**Colonic mucosa metabolites in colonized germ-free mice 45 minutes after acute restraint stress versus naive mice**

This comparison uses adult male C57BL/6 mice that were born germ-free and colonized from weaning by housing on bedding from conventional mice. They were restrained for 15 minutes in a 50 mL tube and culled 45 minutes after release. Colonic mucosal scrapings were compared with those of unstressed colonized mice by untargeted reversed-phase LC-MS in negative ion mode.

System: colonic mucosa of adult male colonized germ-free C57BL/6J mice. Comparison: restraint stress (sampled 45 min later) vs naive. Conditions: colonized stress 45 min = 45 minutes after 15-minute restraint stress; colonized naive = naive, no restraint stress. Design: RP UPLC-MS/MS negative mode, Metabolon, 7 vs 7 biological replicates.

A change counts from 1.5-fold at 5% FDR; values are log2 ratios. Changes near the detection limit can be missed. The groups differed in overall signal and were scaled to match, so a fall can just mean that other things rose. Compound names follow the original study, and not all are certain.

Of 314 compounds tested, 1 was higher and none lower in “colonized stress 45 min” than in “colonized naive”.

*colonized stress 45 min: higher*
Cholic acid sulfate; +2.1, 7/7 agree

Cholic acid sulfate was higher after stress. Cholic acid is a primary bile acid made in the liver, and its sulfated conjugate is a host-made product.